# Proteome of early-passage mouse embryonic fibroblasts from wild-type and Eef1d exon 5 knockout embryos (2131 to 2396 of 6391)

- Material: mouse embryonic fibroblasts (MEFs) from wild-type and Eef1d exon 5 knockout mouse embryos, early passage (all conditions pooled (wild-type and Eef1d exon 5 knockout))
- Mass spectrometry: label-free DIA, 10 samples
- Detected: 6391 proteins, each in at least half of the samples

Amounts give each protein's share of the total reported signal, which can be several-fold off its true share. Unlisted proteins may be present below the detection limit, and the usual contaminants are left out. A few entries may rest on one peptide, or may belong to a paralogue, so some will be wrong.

2131. Apoo – MICOS complex subunit Mic26 [Q9DCZ4] [67 ppm]
2132. Washc3 – WASH complex subunit 3 [Q9CR27] [67 ppm]
2133. Atrx – Transcriptional regulator ATRX [Q61687] [67 ppm]
2134. Psrc1 – Proline/serine-rich coiled-coil protein 1 [Q9D0P7] [67 ppm]
2135. Ahsa2 – Activator of 90 kDa heat shock protein ATPase homolog 2 [Q8N9S3] [67 ppm]
2136. Anapc1 – Anaphase-promoting complex subunit 1 [P53995] [67 ppm]
2137. Ube2h – Ubiquitin-conjugating enzyme E2 H [P62257] [67 ppm]
2138. Brk1 – Protein BRICK1 [Q91VR8] [67 ppm]
2139. Smarca4 – SWI/SNF-related matrix-associated actin-dependent regulator of chromatin subfamily A member 4 [Q3TKT4] [67 ppm]
2140. Map1a – Microtubule-associated protein 1A [Q9QYR6] [67 ppm]
2141. Cox6b1 – Cytochrome c oxidase subunit 6B1 [P56391] [67 ppm]
2142. Exoc4 – Exocyst complex component 4 [O35382] [67 ppm]
2143. Ethe1 – Persulfide dioxygenase ETHE1, mitochondrial [Q9DCM0] [67 ppm]
2144. Strn – Striatin [O55106] [67 ppm]
2145. Nek7 – Serine/threonine-protein kinase Nek7 [Q9ES74] [67 ppm]
2146. Mrps23 – Small ribosomal subunit protein mS23 [Q8VE22] [67 ppm]
2147. Pigt – GPI-anchor transamidase component PIGT [Q8BXQ2] [67 ppm]
2148. Edc3 – Enhancer of mRNA-decapping protein 3 [Q8K2D3] [67 ppm]
2149. Dcun1d5 – DCN1-like protein 5 [Q9CXV9] [67 ppm]
2150. Sirt2 – NAD-dependent protein deacetylase sirtuin-2 [Q8VDQ8] [67 ppm]
2151. Letm1 – Mitochondrial proton/calcium exchanger protein [Q9Z2I0] [67 ppm]
2152. Ppp3ca – Protein phosphatase 3 catalytic subunit alpha [P63328] [67 ppm]
2153. Tbc1d17 – TBC1 domain family member 17 [Q8BYH7] [67 ppm]
2154. Bud31 – Protein BUD31 homolog [Q6PGH1] [67 ppm]
2155. Slc2a1 – Solute carrier family 2, facilitated glucose transporter member 1 [P17809] [66 ppm]
2156. Pik3c2a – Phosphatidylinositol 4-phosphate 3-kinase C2 domain-containing subunit alpha [Q61194] [66 ppm]
2157. Plch1 – 1-phosphatidylinositol 4,5-bisphosphate phosphodiesterase eta-1 [Q4KWH5] [66 ppm]
2158. Efemp2 – EGF-containing fibulin-like extracellular matrix protein 2 [Q9WVJ9] [66 ppm]
2159. Pcyox1 – Prenylcysteine oxidase 1 [Q9CQF9] [66 ppm]
2160. Acadsb – Short/branched chain specific acyl-CoA dehydrogenase, mitochondrial [Q9DBL1] [66 ppm]
2161. Cobll1 – Cordon-bleu protein-like 1 [Q3UMF0] [66 ppm]
2162. Osgep – tRNA N6-adenosine threonylcarbamoyltransferase [Q8BWU5] [66 ppm]
2163. Ttc7a – Tetratricopeptide repeat protein 7A [Q8BGB2] [66 ppm]
2164. Gigyf2 – GRB10-interacting GYF protein 2 [Q6Y7W8] [66 ppm]
2165. Ppp4r3b – Serine/threonine-protein phosphatase 4 regulatory subunit 3B [Q922R5] [66 ppm]
2166. Cpsf3 – Cleavage and polyadenylation specificity factor subunit 3 [Q9QXK7] [66 ppm]
2167. Ndufb7 – NADH dehydrogenase [ubiquinone] 1 beta subcomplex subunit 7 [Q9CR61] [66 ppm]
2168. Tmco1 – Calcium load-activated calcium channel [Q921L3] [66 ppm]
2169. Spag7 – Sperm-associated antigen 7 [Q7TNE3] [66 ppm]
2170. Blmh – Bleomycin hydrolase [Q8R016] [66 ppm]
2171. Nup54 – Nuclear pore complex protein Nup54 [Q8BTS4] [66 ppm]
2172. Acsl3 – Fatty acid CoA ligase Acsl3 [Q9CZW4] [66 ppm]
2173. Ube2v2 – Ubiquitin-conjugating enzyme E2 variant 2 [Q9D2M8] [66 ppm]
2174. Nol6 – Nucleolar protein 6 [Q8R5K4] [66 ppm]
2175. Riok1 – Serine/threonine-protein kinase RIO1 [Q922Q2] [66 ppm]
2176. Wbp11 – WW domain-binding protein 11 [Q923D5] [66 ppm]
2177. Ociad1 – OCIA domain-containing protein 1 [Q9CRD0] [66 ppm]
2178. Trmt1 – tRNA (guanine(26)-N(2))-dimethyltransferase [Q3TX08] [66 ppm]
2179. Exog – Nuclease EXOG, mitochondrial [Q8C163] [66 ppm]
2180. Dcaf13 – DDB1- and CUL4-associated factor 13 [Q6PAC3] [65 ppm]
2181. Magoh – Protein mago nashi homolog [P61327] [65 ppm]
2182. Gga1 – ADP-ribosylation factor-binding protein GGA1 [Q8R0H9] [65 ppm]
2183. Htra2 – Serine protease HTRA2, mitochondrial [Q9JIY5] [65 ppm]
2184. Ado – 2-aminoethanethiol dioxygenase [Q6PDY2] [65 ppm]
2185. Thoc6 – THO complex subunit 6 homolog [Q5U4D9] [65 ppm]
2186. Hacd2 – Very-long-chain (3R)-3-hydroxyacyl-CoA dehydratase 2 [Q9D3B1] [65 ppm]
2187. Ahctf1 – Protein ELYS [Q8CJF7] [65 ppm]
2188. Hook3 – Protein Hook homolog 3 [Q8BUK6] [65 ppm]
2189. Elac2 – Zinc phosphodiesterase ELAC protein 2 [Q80Y81] [65 ppm]
2190. Mrpl45 – Large ribosomal subunit protein mL45 [Q9D0Q7] [65 ppm]
2191. Plpbp – Pyridoxal phosphate homeostasis protein [Q9Z2Y8] [65 ppm]
2192. Nup43 – Nucleoporin Nup43 [P59235] [65 ppm]
2193. Ndufa6 – NADH dehydrogenase [ubiquinone] 1 alpha subcomplex subunit 6 [Q9CQZ5] [65 ppm]
2194. Ccdc93 – Coiled-coil domain-containing protein 93 [Q7TQK5] [65 ppm]
2195. Tra2a – Transformer-2 protein homolog alpha [Q6PFR5] [65 ppm]
2196. Mta1 – Metastasis-associated protein MTA1 [Q8K4B0] [65 ppm]
2197. Setd7 – Histone-lysine N-methyltransferase SETD7 [Q8VHL1] [65 ppm]
2198. Ublcp1 – Ubiquitin-like domain-containing CTD phosphatase 1 [Q8BGR9] [65 ppm]
2199. Acsl4 – Long-chain-fatty-acid--CoA ligase 4 [Q9QUJ7] [65 ppm]
2200. Eml1 – Echinoderm microtubule-associated protein-like 1 [Q05BC3] [65 ppm]
2201. Ctdp1 – RNA polymerase II subunit A C-terminal domain phosphatase [Q7TSG2] [65 ppm]
2202. Gnpda1 – Glucosamine-6-phosphate deaminase 1 [O88958] [65 ppm]
2203. Rnf20 – E3 ubiquitin-protein ligase BRE1A [Q5DTM8] [65 ppm]
2204. Trappc3 – Trafficking protein particle complex subunit 3 [O55013] [65 ppm]
2205. Sdf2 – Stromal cell-derived factor 2 [Q9DCT5] [65 ppm]
2206. Bicd2 – Protein bicaudal D homolog 2 [Q921C5] [65 ppm]
2207. Map2k4 – Dual specificity mitogen-activated protein kinase kinase 4 [P47809] [64 ppm]
2208. Timm9 – Mitochondrial import inner membrane translocase subunit Tim9 [Q9WV98] [64 ppm]
2209. Timm44 – Mitochondrial import inner membrane translocase subunit TIM44 [O35857] [64 ppm]
2210. Rab11a – Ras-related protein Rab-11A [P62492] [64 ppm]
2211. Kif1a – Kinesin-like protein KIF1A [P33173] [64 ppm]
2212. Ptk2 – Focal adhesion kinase 1 [P34152] [64 ppm]
2213. Ube2o – (E3-independent) E2 ubiquitin-conjugating enzyme UBE2O [Q6ZPJ3] [64 ppm]
2214. Gsk3b – Glycogen synthase kinase-3 beta [Q9WV60] [64 ppm]
2215. Adnp – Activity-dependent neuroprotector homeobox protein [Q9Z103] [64 ppm]
2216. Lin7c – Protein lin-7 homolog C [O88952] [64 ppm]
2217. Commd9 – COMM domain-containing protein 9 [Q8K2Q0] [64 ppm]
2218. Zmym4 – Zinc finger MYM-type protein 4 [A2A791] [64 ppm]
2219. Eif5a – Eukaryotic translation initiation factor 5A-1 [P63242] [64 ppm]
2220. Emc1 – ER membrane protein complex subunit 1 [Q8C7X2] [64 ppm]
2221. Zc3h11a – Zinc finger CCCH domain-containing protein 11A [Q6NZF1] [64 ppm]
2222. Scamp4 – Secretory carrier-associated membrane protein 4 [Q9JKV5] [64 ppm]
2223. Ogfr – Opioid growth factor receptor [Q99PG2] [64 ppm]
2224. Sipa1 – Signal-induced proliferation-associated protein 1 [P46062] [64 ppm]
2225. Tarbp2 – RISC-loading complex subunit TARBP2 [P97473] [64 ppm]
2226. Pofut2 – GDP-fucose protein O-fucosyltransferase 2 [Q8VHI3] [64 ppm]
2227. Spin1 – Spindlin-1 [Q61142] [64 ppm]
2228. Ehd4 – EH domain-containing protein 4 [Q9EQP2] [64 ppm]
2229. Baz1a – Bromodomain adjacent to zinc finger domain protein 1A [O88379] [64 ppm]
2230. Pum3 – Pumilio homolog 3 [Q8BKS9] [64 ppm]
2231. Sephs1 – Selenide, water dikinase 1 [Q8BH69] [64 ppm]
2232. Psme3ip1 – PSME3-interacting protein [Q91WE2] [64 ppm]
2233. Sccpdh – Saccharopine dehydrogenase-like oxidoreductase [Q8R127] [64 ppm]
2234. Cnot3 – CCR4-NOT transcription complex subunit 3 [Q8K0V4] [64 ppm]
2235. Ascc2 – Activating signal cointegrator 1 complex subunit 2 [Q91WR3] [64 ppm]
2236. Elp2 – Elongator complex protein 2 [Q91WG4] [64 ppm]
2237. Tpbg – Trophoblast glycoprotein [Q9Z0L0] [63 ppm]
2238. Tle3 – Transducin-like enhancer protein 3 [Q08122] [63 ppm]
2239. Gclc – Glutamate--cysteine ligase catalytic subunit [P97494] [63 ppm]
2240. Hspa12b – Heat shock 70 kDa protein 12B [Q9CZJ2] [63 ppm]
2241. Zw10 – Centromere/kinetochore protein zw10 homolog [O54692] [63 ppm]
2242. Mad1l1 – Mitotic spindle assembly checkpoint protein MAD1 [Q9WTX8] [63 ppm]
2243. Fah – Fumarylacetoacetase [P35505] [63 ppm]
2244. Cybc1 – Cytochrome b-245 chaperone 1 [Q3TYS2] [63 ppm]
2245. Cdc42bpb – Serine/threonine-protein kinase MRCK beta [Q7TT50] [63 ppm]
2246. Csk – Tyrosine-protein kinase CSK [P41241] [63 ppm]
2247. Denr – Density-regulated protein [Q9CQJ6] [63 ppm]
2248. Nemf – Ribosome quality control complex subunit NEMF [Q8CCP0] [63 ppm]
2249. Memo1 – Protein MEMO1 [Q91VH6] [63 ppm]
2250. Mgst1 – Microsomal glutathione S-transferase 1 [Q91VS7] [63 ppm]
2251. Uqcrh – Cytochrome b-c1 complex subunit 6, mitochondrial [P99028] [63 ppm]
2252. Aida – Axin interactor, dorsalization-associated protein [Q8C4Q6] [63 ppm]
2253. Sf1 – Splicing factor 1 [Q64213] [63 ppm]
2254. Dimt1 – Dimethyladenosine transferase [Q9D0D4] [63 ppm]
2255. Sh3pxd2b – SH3 and PX domain-containing protein 2B [A2AAY5] [63 ppm]
2256. Seh1l – Nucleoporin SEH1 [Q8R2U0] [63 ppm]
2257. Arap1 – Arf-GAP with Rho-GAP domain, ANK repeat and PH domain-containing protein 1 [Q4LDD4] [63 ppm]
2258. Pnkp – Bifunctional polynucleotide phosphatase/kinase [Q9JLV6] [63 ppm]
2259. Pkd2 – Polycystin-2 [O35245] [63 ppm]
2260. Gne – Bifunctional UDP-N-acetylglucosamine 2-epimerase/N-acetylmannosamine kinase [Q91WG8] [63 ppm]
2261. Psph – Phosphoserine phosphatase [Q99LS3] [63 ppm]
2262. Nadk – NAD kinase [P58058] [63 ppm]
2263. Ptpn12 – Tyrosine-protein phosphatase non-receptor type 12 [P35831] [63 ppm]
2264. Cnbp – CCHC-type zinc finger nucleic acid binding protein [P53996] [63 ppm]
2265. Babam2 – BRISC and BRCA1-A complex member 2 [Q8K3W0] [63 ppm]
2266. Phip – PH-interacting protein [Q8VDD9] [63 ppm]
2267. Tyms – Thymidylate synthase [P07607] [63 ppm]
2268. Hexb – Beta-hexosaminidase subunit beta [P20060] [62 ppm]
2269. Utp15 – U3 small nucleolar RNA-associated protein 15 homolog [Q8C7V3] [62 ppm]
2270. Rpap3 – RNA polymerase II-associated protein 3 [Q9D706] [62 ppm]
2271. Fbxw8 – F-box/WD repeat-containing protein 8 [Q8BIA4] [62 ppm]
2272. Pbxip1 – Pre-B-cell leukemia transcription factor-interacting protein 1 [Q3TVI8] [62 ppm]
2273. Rbm28 – RNA-binding protein 28 [Q8CGC6] [62 ppm]
2274. Gnb1 – Guanine nucleotide-binding protein G(I)/G(S)/G(T) subunit beta-1 [P62874] [62 ppm]
2275. Usp7 – Ubiquitin carboxyl-terminal hydrolase 7 [Q6A4J8] [62 ppm]
2276. Rras – Ras-related protein R-Ras [P10833] [62 ppm]
2277. Tubgcp4 – Gamma-tubulin complex component 4 [Q9D4F8] [62 ppm]
2278. Snap47 – Synaptosomal-associated protein 47 [Q8R570] [62 ppm]
2279. Fto – Alpha-ketoglutarate-dependent dioxygenase FTO [Q8BGW1] [62 ppm]
2280. Nckap1 – Nck-associated protein 1 [P28660] [62 ppm]
2281. Ptges – Prostaglandin E synthase [Q9JM51] [62 ppm, detected in 8 of 10]
2282. Thumpd3 – tRNA (guanine(6)-N(2))-methyltransferase THUMP3 [P97770] [62 ppm]
2283. S100a6 – Protein S100-A6 [P14069] [62 ppm]
2284. Lyar – Cell growth-regulating nucleolar protein [Q08288] [62 ppm]
2285. Apbb1ip – Amyloid beta A4 precursor protein-binding family B member 1-interacting protein [Q8R5A3] [61 ppm]
2286. Ercc6l – DNA excision repair protein ERCC-6-like [Q8BHK9] [61 ppm]
2287. Stam2 – Signal transducing adapter molecule 2 [O88811] [61 ppm]
2288. Rabggtb – Geranylgeranyl transferase type-2 subunit beta [P53612] [61 ppm]
2289. Ston1 – Stonin-1 [Q8CDJ8] [61 ppm]
2290. Clpx – ATP-dependent clpX-like chaperone, mitochondrial [Q9JHS4] [61 ppm]
2291. Tbc1d9b – TBC1 domain family member 9B [Q5SVR0] [61 ppm]
2292. Keap1 – Kelch-like ECH-associated protein 1 [Q9Z2X8] [61 ppm]
2293. Nfkbib – NF-kappa-B inhibitor beta [Q60778] [61 ppm]
2294. Bcs1l – Mitochondrial chaperone BCS1 [Q9CZP5] [61 ppm]
2295. Hibch – 3-hydroxyisobutyryl-CoA hydrolase, mitochondrial [Q8QZS1] [61 ppm]
2296. Scrib – Protein scribble homolog [Q80U72] [61 ppm]
2297. Trip12 – E3 ubiquitin-protein ligase TRIP12 [G5E870] [61 ppm]
2298. Tbl3 – Transducin beta-like protein 3 [Q8C4J7] [61 ppm]
2299. Ndufs4 – NADH dehydrogenase [ubiquinone] iron-sulfur protein 4, mitochondrial [Q9CXZ1] [61 ppm]
2300. Rbx1 – E3 ubiquitin-protein ligase RBX1 [P62878] [61 ppm]
2301. Dock7 – Dedicator of cytokinesis protein 7 [Q8R1A4] [61 ppm]
2302. Bcat2 – Branched-chain-amino-acid aminotransferase, mitochondrial [O35855] [61 ppm]
2303. Yipf5 – Protein YIPF5 [Q9EQQ2] [61 ppm]
2304. Aebp1 – Adipocyte enhancer-binding protein 1 [Q640N1] [61 ppm]
2305. Ap2s1 – AP-2 complex subunit sigma [P62743] [61 ppm]
2306. Stx12 – Syntaxin-12 [Q9ER00] [61 ppm]
2307. Coro1c – Coronin-1C [Q9WUM4] [61 ppm]
2308. Akr1e2 – 1,5-anhydro-D-fructose reductase [Q9DCT1] [61 ppm]
2309. Fkbp8 – Peptidyl-prolyl cis-trans isomerase FKBP8 [O35465] [61 ppm]
2310. Hdac1 – Histone deacetylase 1 [O09106] [61 ppm]
2311. Grb14 – Growth factor receptor-bound protein 14 [Q9JLM9] [61 ppm]
2312. Tbc1d15 – TBC1 domain family member 15 [Q9CXF4] [61 ppm]
2313. Akr7a2 – Aflatoxin B1 aldehyde reductase member 2 [Q8CG76] [61 ppm]
2314. Aftph – Aftiphilin [Q80WT5] [60 ppm]
2315. Cers6 – Ceramide synthase 6 [Q8C172] [60 ppm]
2316. Mrpl39 – Large ribosomal subunit protein mL39 [Q9JKF7] [60 ppm]
2317. Ano6 – Anoctamin-6 [Q6P9J9] [60 ppm]
2318. Ufd1 – Ubiquitin recognition factor in ER-associated degradation protein 1 [P70362] [60 ppm]
2319. Celf2 – CUGBP Elav-like family member 2 [Q9Z0H4] [60 ppm]
2320. Ppp6r3 – Serine/threonine-protein phosphatase 6 regulatory subunit 3 [Q922D4] [60 ppm]
2321. Lactb2 – Endoribonuclease LACTB2 [Q99KR3] [60 ppm]
2322. Slirp – SRA stem-loop-interacting RNA-binding protein, mitochondrial [Q9D8T7] [60 ppm]
2323. Rae1 – mRNA export factor [Q8C570] [60 ppm]
2324. Nipsnap2 – Protein NipSnap homolog 2 [O55126] [60 ppm]
2325. Cst3 – Cystatin-C [P21460] [60 ppm]
2326. Stat6 – Signal transducer and transcription activator 6 [P52633] [60 ppm]
2327. Nmt1 – Glycylpeptide N-tetradecanoyltransferase 1 [O70310] [60 ppm]
2328. Flrt2 – Leucine-rich repeat transmembrane protein FLRT2 [Q8BLU0] [60 ppm]
2329. Kti12 – Protein KTI12 homolog [Q9D1R2] [60 ppm]
2330. Rexo4 – RNA exonuclease 4 [Q6PAQ4] [60 ppm]
2331. Atp1b1 – Sodium/potassium-transporting ATPase subunit beta-1 [P14094] [60 ppm]
2332. Pfdn5 – Prefoldin subunit 5 [Q9WU28] [60 ppm]
2333. Limd2 – LIM domain-containing protein 2 [Q8BGB5] [60 ppm]
2334. Fbxo22 – F-box only protein 22 [Q78JE5] [60 ppm]
2335. Sel1l – Protein sel-1 homolog 1 [Q9Z2G6] [60 ppm]
2336. Ell – RNA polymerase II elongation factor ELL [O08856] [60 ppm]
2337. Dap3 – Small ribosomal subunit protein mS29 [Q9ER88] [59 ppm]
2338. Dapk3 – Death-associated protein kinase 3 [O54784] [59 ppm]
2339. Dpm1 – Dolichol-phosphate mannosyltransferase subunit 1 [O70152] [59 ppm]
2340. Znf326 – DBIRD complex subunit ZNF326 [O88291] [59 ppm]
2341. Mgat2 – Alpha-1,6-mannosyl-glycoprotein 2-beta-N-acetylglucosaminyltransferase [Q921V5] [59 ppm]
2342. Sorbs1 – Sorbin and SH3 domain-containing protein 1 [Q62417] [59 ppm]
2343. Gabarapl2 – Gamma-aminobutyric acid receptor-associated protein-like 2 [P60521] [59 ppm]
2344. Pofut1 – GDP-fucose protein O-fucosyltransferase 1 [Q91ZW2] [59 ppm]
2345. Smyd2 – N-lysine methyltransferase SMYD2 [Q8R5A0] [59 ppm]
2346. Ubr2 – E3 ubiquitin-protein ligase UBR2 [Q6WKZ8] [59 ppm]
2347. Pnpt1 – Polyribonucleotide nucleotidyltransferase 1, mitochondrial [Q8K1R3] [59 ppm]
2348. Gadd45gip1 – Large ribosomal subunit protein mL64 [Q9CR59] [59 ppm]
2349. Ada – Adenosine deaminase [P03958] [59 ppm]
2350. Mri1 – Methylthioribose-1-phosphate isomerase [Q9CQT1] [59 ppm]
2351. Synj2bp – Synaptojanin-2-binding protein [Q9D6K5] [59 ppm]
2352. Irf2bpl – Probable E3 ubiquitin-protein ligase IRF2BPL [Q8K3X4] [59 ppm]
2353. Specc1l – Cytospin-A [Q2KN98] [59 ppm]
2354. Naa35 – N-alpha-acetyltransferase 35, NatC auxiliary subunit [Q6PHQ8] [59 ppm]
2355. Naxd – ATP-dependent (S)-NAD(P)H-hydrate dehydratase [Q9CZ42] [59 ppm]
2356. Scfd1 – Sec1 family domain-containing protein 1 [Q8BRF7] [59 ppm]
2357. Rbm25 – RNA-binding protein 25 [B2RY56] [59 ppm]
2358. Dbnl – Drebrin-like protein [Q62418] [59 ppm]
2359. Bpnt2 – Golgi-resident adenosine 3',5'-bisphosphate 3'-phosphatase [Q80V26] [59 ppm]
2360. Itga3 – Integrin alpha-3 [Q62470] [59 ppm]
2361. Csnk1d – Casein kinase I isoform delta [Q9DC28] [59 ppm]
2362. Atg16l1 – Autophagy-related protein 16-1 [Q8C0J2] [58 ppm]
2363. Camk2d – Calcium/calmodulin-dependent protein kinase type II subunit delta [Q6PHZ2] [58 ppm]
2364. Mbd3 – Methyl-CpG-binding domain protein 3 [Q9Z2D8] [58 ppm]
2365. Hpcal1 – Hippocalcin-like protein 1 [P62748] [58 ppm]
2366. Dok1 – Docking protein 1 [P97465] [58 ppm]
2367. Arid1a – AT-rich interactive domain-containing protein 1A [A2BH40] [58 ppm]
2368. Tmem119 – Transmembrane protein 119 [Q8R138] [58 ppm]
2369. Cip2a – Protein CIP2A [Q8BWY9] [58 ppm]
2370. Mcmbp – Mini-chromosome maintenance complex-binding protein [Q8R3C0] [58 ppm]
2371. Pin4 – Peptidyl-prolyl cis-trans isomerase NIMA-interacting 4 [Q9CWW6] [58 ppm]
2372. Uhrf1 – E3 ubiquitin-protein ligase UHRF1 [Q8VDF2] [58 ppm]
2373. Suclg2 – Succinate--CoA ligase [GDP-forming] subunit beta, mitochondrial [Q9Z2I8] [58 ppm]
2374. Vps4b – Vacuolar protein sorting-associated protein 4B [P46467] [58 ppm]
2375. Ptpn1 – Tyrosine-protein phosphatase non-receptor type 1 [P35821] [58 ppm]
2376. Erh – Enhancer of rudimentary homolog [P84089] [58 ppm]
2377. Vps41 – Vacuolar protein sorting-associated protein 41 homolog [Q5KU39] [58 ppm]
2378. Hspa4l – Heat shock 70 kDa protein 4L [P48722] [58 ppm]
2379. Itga6 – Integrin alpha-6 [Q61739] [58 ppm]
2380. Tax1bp1 – Tax1-binding protein 1 homolog [Q3UKC1] [58 ppm]
2381. Rhot1 – Mitochondrial Rho GTPase 1 [Q8BG51] [58 ppm]
2382. Prps1 – Ribose-phosphate pyrophosphokinase 1 [Q9D7G0] [58 ppm]
2383. Strbp – Spermatid perinuclear RNA-binding protein [Q91WM1] [58 ppm]
2384. Ik – Protein Red [Q9Z1M8] [58 ppm]
2385. Exosc2 – Exosome complex component RRP4 [Q8VBV3] [58 ppm]
2386. Ate1 – Arginyl-tRNA--protein transferase 1 [Q9Z2A5] [58 ppm]
2387. Mrpl21 – Large ribosomal subunit protein bL21m [Q9D1N9] [58 ppm]
2388. Ccdc43 – Coiled-coil domain-containing protein 43 [Q9CR29] [58 ppm]
2389. Smarcc1 – SWI/SNF complex subunit SMARCC1 [P97496] [58 ppm]
2390. Pds5a – Sister chromatid cohesion protein PDS5 homolog A [Q6A026] [58 ppm]
2391. Dcps – m7GpppX diphosphatase [Q9DAR7] [58 ppm]
2392. Bcas2 – Pre-mRNA-splicing factor SPF27 [Q9D287] [58 ppm]
2393. Prune1 – Exopolyphosphatase PRUNE1 [Q8BIW1] [58 ppm]
2394. Dhrs1 – Dehydrogenase/reductase SDR family member 1 [Q99L04] [58 ppm]
2395. Xrcc5 – X-ray repair cross-complementing protein 5 [P27641] [58 ppm]
2396. P3h4 – Endoplasmic reticulum protein SC65 [Q8K2B0] [58 ppm]